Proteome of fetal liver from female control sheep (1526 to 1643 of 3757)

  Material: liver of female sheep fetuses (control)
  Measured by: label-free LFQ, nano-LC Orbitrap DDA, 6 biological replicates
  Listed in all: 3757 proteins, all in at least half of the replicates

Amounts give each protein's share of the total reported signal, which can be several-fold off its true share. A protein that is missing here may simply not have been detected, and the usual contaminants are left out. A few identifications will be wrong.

L-xylulose reductase (DCXR) from Bos taurus: 40 ppm; MYB binding protein 1a (MYBBP1A) from Ovis aries: 40 ppm; High mobility group protein B2 (HMGB2) from Bos taurus: 40 ppm; N-ribosyldihydronicotinamide:quinone reductase 2 (NQO2) from Ovis aries: 40 ppm; Tectorin alpha (TECTA) from Sus scrofa: 39 ppm; 1-acylglycerol-3-phosphate O-acyltransferase 3 (AGPAT3) from Sus scrofa: 39 ppm; Mitochondrial pyruvate carrier (MPC2) from Sus scrofa: 39 ppm; Protein arginine methyltransferase NDUFAF7 (NDUFAF7) from Ovis aries: 39 ppm; Uncharacterized protein (LOC101122926) from Ovis aries: 39 ppm; Acyl-CoA dehydrogenase, very long chain (ACADVL) from Sus scrofa: 39 ppm; AP-3 complex subunit mu-1 (AP3M1) from Bos taurus: 39 ppm; RUN and SH3 domain containing 1 (RUSC1) from Ovis aries: 39 ppm; Calcium/calmodulin-dependent protein kinase type II subunit delta (CAMK2D) from Sus scrofa: 39 ppm; Calpain 1 catalytic subunit (CAPN1) from Capra hircus: 39 ppm; NADH dehydrogenase [ubiquinone] iron-sulfur protein 6, mitochondrial (NDUFS6) from Bos taurus: 39 ppm, seen in 5 of 6; Spermatogenesis associated serine rich 2 like (SPATS2L) from Ovis aries: 39 ppm; Glycylpeptide N-tetradecanoyltransferase (LOC101122794) from Ovis aries: 39 ppm; NSFL1 cofactor p47 (NSFL1C) from Bos taurus: 39 ppm; Actin-related protein 2/3 complex subunit 5 (ARPC5) from Bos taurus: 39 ppm; Talin 1 (TLN1) from Ovis aries: 38 ppm; OPA1, mitochondrial dynamin like GTPase (OPA1) from Sus scrofa: 38 ppm; Alpha-1,4 glucan phosphorylase (PYGL) from Sus scrofa: 38 ppm; Glutathione synthetase (GSS) from Ovis aries: 38 ppm; Acylglycerol kinase (AGK) from Ovis aries: 38 ppm; Heme oxygenase 2 (HMOX2) from Ovis aries: 38 ppm; SURP and G-patch domain containing 2 (SUGP2) from Ovis aries: 38 ppm; 2-oxo-4-hydroxy-4-carboxy-5-ureidoimidazoline decarboxylase (URAD) from Bos taurus: 38 ppm; AMP deaminase (AMPD2) from Bos taurus: 38 ppm; Phospholipase B-like (PLBD1) from Ovis aries: 38 ppm.
Uncharacterized protein (SIAE) from Bos taurus: 38 ppm, seen in 3 of 6; Ferrochelatase (FECH) from Sus scrofa: 38 ppm, seen in 3 of 6; Solute carrier family 2, facilitated glucose transporter member 1 (SLC2A1) from Ovis aries: 38 ppm; Ubiquitin carboxyl-terminal hydrolase isozyme L1 (UCHL1) from Bos taurus: 38 ppm; Protein-L-isoaspartate(D-aspartate) O-methyltransferase (PCMT1) from Bos taurus: 37 ppm; Protein kinase C and casein kinase substrate in neurons 2 (PACSIN2) from Bos taurus: 37 ppm; Ethanolamine-phosphate phospho-lyase (ETNPPL) from Ovis aries: 37 ppm; RNA-binding protein 8A (RBM8A) from Bos taurus: 37 ppm; BolA-like protein 2 (BOLA2B) from Capra hircus: 37 ppm; SRP receptor beta subunit (SRPRB) from Bos taurus: 37 ppm; U1 small nuclear ribonucleoprotein 70 kDa (SNRNP70) from Bos taurus: 37 ppm; Complement factor I (CFI) from Ovis aries: 37 ppm; Regulator of G protein signaling 14 (RGS14) from Ovis aries: 37 ppm, seen in 4 of 6; Apolipoprotein A1 (APOA1) from Ovis aries: 37 ppm; Adenine phosphoribosyltransferase (APRT) from Bos taurus: 37 ppm; Alpha-1-B glycoprotein (A1BG) from Ovis aries: 37 ppm; Eukaryotic translation initiation factor 4 gamma 2 (EIF4G2) from Bos taurus: 37 ppm; PAT complex subunit CCDC47 (CCDC47) from Bos taurus: 37 ppm; U1 small nuclear ribonucleoprotein C (SNRPC) from Bos taurus: 37 ppm; SPT16 homolog, facilitates chromatin remodeling subunit (SUPT16H) from Bos taurus: 37 ppm; Acyl-CoA dehydrogenase family member 9 (ACAD9) from Ovis aries: 37 ppm; Lamin A/C (LMNA) from Bos taurus: 37 ppm; Serine/threonine-protein phosphatase 2A 56 kDa regulatory subunit (PPP2R5A) from Bos taurus: 37 ppm; Coagulation factor XIII A chain (F13A1) from Ovis aries: 37 ppm; V-crk sarcoma virus CT10 oncogene-like protein isoform a (CRK) from Sus scrofa: 37 ppm; DDRGK domain containing 1 (DDRGK1) from Ovis aries: 37 ppm; Receptor interacting serine/threonine kinase 1 (RIPK1) from Ovis aries: 37 ppm; Cullin 4A (CUL4A) from Bos taurus: 36 ppm; Glucosamine-6-phosphate isomerase (GNPDA1) from Ovis aries: 36 ppm.
Complement C6 (C6) from Ovis aries: 36 ppm, seen in 3 of 6; Uncharacterized protein (NSF) from Bos taurus: 36 ppm; Acyl-CoA synthetase medium chain family member 3 (ACSM3) from Sus scrofa: 36 ppm, seen in 5 of 6; 2,3-cyclic-nucleotide 3-phosphodiesterase (CNP) from Ovis aries: 36 ppm; Dynactin subunit 2 (DCTN2) from Bos taurus: 36 ppm; SH3 domain containing GRB2 like 1, endophilin A2 (SH3GL1) from Ovis aries: 36 ppm; Oligosaccharyltransferase complex subunit OSTC (OSTC) from Bos taurus: 36 ppm; Cold shock domain containing E1 (CSDE1) from Ovis aries: 36 ppm; Dipeptidyl peptidase 4 (DPP4) from Ovis aries: 36 ppm; Prostaglandin E synthase 2 (PTGES2) from Bos taurus: 36 ppm; Tyrosine-protein phosphatase non-receptor type (PTPN6) from Ovis aries: 36 ppm; Mitochondrial trans-2-enoyl-CoA reductase (MECR) from Ovis aries: 36 ppm; Uncharacterized protein (W5NUX8) from Ovis aries: 36 ppm; LMAN2 protein (LMAN2) from Bos taurus: 36 ppm; EH domain-containing protein 1 (EHD1) from Bos taurus: 36 ppm; Peroxiredoxin 2 (PRDX2) from Equus caballus: 36 ppm, seen in 5 of 6; Mitochondrial import inner membrane translocase subunit Tim8 A (TIMM8A) from Bos taurus: 36 ppm; Uncharacterized protein (NDUFA11) from Ovis aries: 36 ppm; Uncharacterized protein (CHD4) from Bos taurus: 36 ppm; Transforming growth factor beta induced (TGFBI) from Ovis aries: 36 ppm; RuvB-like 2 (RUVBL2) from Bos taurus: 36 ppm; SLC25A12 protein (SLC25A12) from Bos taurus: 36 ppm; Proteasome 26S subunit, non-ATPase 10 (PSMD10) from Sus scrofa: 35 ppm; KH RNA binding domain containing, signal transduction associated 1 (KHDRBS1) from Bos taurus: 35 ppm; CDK5 regulatory subunit associated protein 3 (CDK5RAP3) from Ovis aries: 35 ppm; Zinc finger protein 662 (ZNF662) from Equus caballus: 35 ppm; Transmembrane protein 14C (TMEM14C) from Bos taurus: 35 ppm; Coronin (CORO1B) from Bos taurus: 35 ppm; Flap endonuclease 1 (FEN1) from Ovis aries: 35 ppm.
DNA ligase (LIG1) from Bos taurus: 35 ppm; Serpin family G member 1 (SERPING1) from Ovis aries: 35 ppm; Beta-galactosidase (GLB1) from Bos taurus: 35 ppm; Protein MIX23 (MIX23) from Bos taurus: 35 ppm; Small nuclear ribonucleoprotein polypeptide A (SNRPA1) from Sus scrofa: 35 ppm; Thioredoxin reductase 2 (TXNRD2) from Ovis aries: 35 ppm; Methionine adenosyltransferase 2 subunit beta (MAT2B) from Bos taurus: 35 ppm; Integrator complex subunit 3 (INTS3) from Bos taurus: 35 ppm; Annexin A4 (ANXA4) from Bos taurus: 35 ppm; MGC159500 protein (MGC159500) from Bos taurus: 35 ppm; Phospholipase A2 group XIIB (PLA2G12B) from Bos taurus: 35 ppm; 3-hydroxy-3-methylglutaryl coenzyme A synthase (HMGCS1) from Ovis aries: 34 ppm; Teneurin transmembrane protein 3 (TENM3) from Ovis aries: 34 ppm, seen in 5 of 6; Ras-related protein Rap-1b (RAP1B) from Bos taurus: 34 ppm; MICOS complex subunit (CHCHD3) from Ovis aries: 34 ppm; Replication protein A subunit (RPA1) from Ovis aries: 34 ppm, seen in 5 of 6; GLRX5 protein (GLRX5) from Bos taurus: 34 ppm; Glutaredoxin-1 (GLRX) from Bos taurus: 34 ppm; Uncharacterized protein (CPS1) from Equus caballus: 34 ppm; Splicing factor 1 (SF1) from Sus scrofa: 34 ppm; S-adenosylmethionine synthase (MAT2A) from Sus scrofa: 34 ppm, seen in 5 of 6; Uridine phosphorylase (UPP1) from Bos taurus: 34 ppm; Adenylate kinase (adk) from Corynebacterium ulcerans: 34 ppm; 2,4-dienoyl CoA reductase 2 (DECR2) from Bos taurus: 34 ppm; Guanidinoacetate N-methyltransferase (GAMT) from Sus scrofa: 34 ppm; Serine/arginine-rich splicing factor 2 (SRSF2) from Bos taurus: 34 ppm; Serpin family F member 1 (SERPINF1) from Ovis aries: 34 ppm; Sulfotransferase (LOC100300896) from Bos taurus: 34 ppm; Uncharacterized protein (RCC2) from Sus scrofa: 34 ppm.
Endoplasmic reticulum-golgi intermediate compartment 1 (ERGIC1) from Bos taurus: 34 ppm; Acyl-CoA synthetase short chain family member 2 (ACSS2) from Ovis aries: 34 ppm.